Mus musculus Xcl1, Lymphotactin [P47993]

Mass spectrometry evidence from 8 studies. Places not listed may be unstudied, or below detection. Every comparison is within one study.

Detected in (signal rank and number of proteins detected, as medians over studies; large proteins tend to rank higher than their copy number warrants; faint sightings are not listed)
- T-cell blasts — no. 870 of 4100 (1 study)

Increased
- primary CD4+ T cells from mice transduced with an empty vector | CD3/CD28 activation for 24 h vs non-stimulated, empty vector | 8.1-fold (n=4)
- primary CD4+ T cells from mice transduced with an empty vector | CD3/CD28 activation for 48 h vs non-stimulated, empty vector | 5-fold (n=4)
- anti-CD3-activated CD8 T cells from spleens of OT-I/Cas9 mice, expanded in culture | AGN192403 vs vehicle | 1.7-fold (n=3)
- CD8 T cells from OT-I/Cas9 mice, expanded in culture and re-stimulated with CD3 antibody | Icam1 knockout vs control sgRNA, 24 h CD3 stimulation | 3.2-fold (n=3)
- CD8+ T cells from wild-type mice | CD3/CD28 stimulation for 48 h vs not stimulated, Foxk1 knockout | quantified only in KO 48 h (n=4)
- in vitro activated cytotoxic T lymphocytes from mouse, maintained in IL-2 | 4.5 h anti-CD3 restimulation vs IL-2 only, Usp30 knockout | 66-fold (n=4)
- cytotoxic CD8+ T cells (CTL) generated in culture from P14 TCR-transgenic mouse lymphocytes | TCR restimulation (4 h) vs unstimulated | quantified only in TCR 4 h (n=3)
- mouse cytotoxic T lymphocytes (CD8+ effector T cells) expanded in culture | anti-CD3 restimulation (4.5 h) vs IL-2 maintained unstimulated, both untreated | 6.9-fold (n=4)

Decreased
- primary CD4+ T cells from mice transduced with a Foxk1 vector vs primary CD4+ T cells from mice transduced with an empty vector | FOXK1 overexpression vs empty vector, both activated with CD3/CD28 for 24 h | 2-fold (n=4)
- primary CD4+ T cells from mice transduced with a Foxk1 vector vs primary CD4+ T cells from mice transduced with an empty vector | FOXK1 overexpression vs empty vector, both activated with CD3/CD28 for 48 h | 2.7-fold (n=4)
- in vitro activated cytotoxic T lymphocytes from mouse, maintained in IL-2 | Usp30 knockout vs wild type, both restimulated with anti-CD3 for 4.5 h | 2.7-fold (n=4)
- in vitro activated cytotoxic T lymphocytes from mouse, maintained in IL-2 | cycloheximide vs none, during 4.5 h anti-CD3 restimulation, wild type | 120-fold (n=4)
- in vitro activated cytotoxic T lymphocytes from mouse, maintained in IL-2 | cycloheximide vs none, during 4.5 h anti-CD3 restimulation, Usp30 knockout | 150-fold (n=4)
- secreted proteins in serum-free culture supernatant of in vitro activated and expanded CD8+ cytotoxic T cells (CTL) from P14 TCR-transgenic mice | AKT inhibitor vs vehicle, both TCR stimulated for 4 h | 52-fold (n=3)
- secreted proteins in serum-free culture supernatant of in vitro activated and expanded CD8+ cytotoxic T cells (CTL) from P14 TCR-transgenic mice | PP2 vs vehicle, both TCR stimulated for 4 h | 28-fold (n=3)
- mouse cytotoxic T lymphocytes (CD8+ effector T cells) expanded in culture | doxycycline (4.5 h) vs untreated, both restimulated with anti-CD3 | 7.3-fold (n=4)
- in vitro-differentiated OT-I effector cytotoxic T lymphocytes from mouse splenocytes | actinomycin D vs DMSO in anti-CD3-stimulated cells (4 h) | 230-fold (n=4)

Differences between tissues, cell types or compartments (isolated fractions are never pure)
- Mus musculus T-cell blasts | TIS vs parental cell lysate | 4.3-fold lower (n=3)
- Mus musculus T-cell blasts | exosomes vs parental cell lysate | 2.4-fold lower (n=3)
- Mus musculus T-cell blasts | CD8+ vs CD4+ T-cell blast lysate | 75-fold higher (n=3)